Protein SSH4 (SSH4), Saccharomyces cerevisiae

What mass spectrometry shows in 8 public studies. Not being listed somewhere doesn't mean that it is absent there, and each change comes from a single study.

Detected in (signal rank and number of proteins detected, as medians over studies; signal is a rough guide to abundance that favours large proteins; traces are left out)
cultured cells — no. 2800 of 4400 (1 study)

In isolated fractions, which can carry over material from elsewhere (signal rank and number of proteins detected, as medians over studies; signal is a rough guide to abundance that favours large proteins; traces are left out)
cultured cells, vacuolar membrane — no. 540 of 2600 (1 study)

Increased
nitrogen limitation (C/N 30) vs carbon limitation [Saccharomyces cerevisiae chemostat cultures at dilution rate 0.2 per hour]: 1.6x (n=2)
nitrogen limitation (C/N 50) vs carbon limitation [Saccharomyces cerevisiae chemostat cultures at dilution rate 0.2 per hour]: 2.4x (n=2)
nitrogen limitation (C/N 115) vs carbon limitation [Saccharomyces cerevisiae chemostat cultures at dilution rate 0.2 per hour]: 2.9x (n=2)
desiccated and rehydrated soluble fraction vs total lysate [clarified lysate of Saccharomyces cerevisiae BY4742 cells from log-phase culture]: 2.2x (n=3)

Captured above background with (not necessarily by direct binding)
Aim11-HA pull-down vs empty vector [anti-HA immunoprecipitates from isolated mitochondria of Saccharomyces cerevisiae]: quantified only in Aim11-HA (n=2)

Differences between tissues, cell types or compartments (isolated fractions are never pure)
Elo3-isolated ER membranes vs whole cell lysate [Saccharomyces cerevisiae cells expressing Elo3 bait grown in SCD complete medium]: 7.9x higher (n=3)
Rtn1-isolated ER membranes vs whole cell lysate [Saccharomyces cerevisiae cells expressing Rtn1 bait grown in SCD complete medium]: 7.5x higher (n=3)

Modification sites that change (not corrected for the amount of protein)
S459 phosphorylation (P32343): nitrogen starvation vs exponential growth, wild type [Saccharomyces cerevisiae wild-type cells grown in synthetic dextrose complete medium]: 2.2x lower (n=6)
S90 phosphorylation (P32343): rapamycin for 1 h vs untreated, in npr1 deletion cells [Saccharomyces cerevisiae cells grown in synthetic dextrose complete medium]: 1.6x higher (n=3)
S90 phosphorylation (P32343): nitrogen starvation vs exponential growth, wild type [Saccharomyces cerevisiae wild-type cells grown in synthetic dextrose complete medium]: 1.8x higher (n=6)
T483 phosphorylation (P32343): rapamycin for 1 h vs untreated, in npr1 deletion cells [Saccharomyces cerevisiae cells grown in synthetic dextrose complete medium]: 1.5x lower (n=3)
T483 phosphorylation (P32343): nitrogen starvation vs exponential growth, wild type [Saccharomyces cerevisiae wild-type cells grown in synthetic dextrose complete medium]: 2.2x lower (n=6)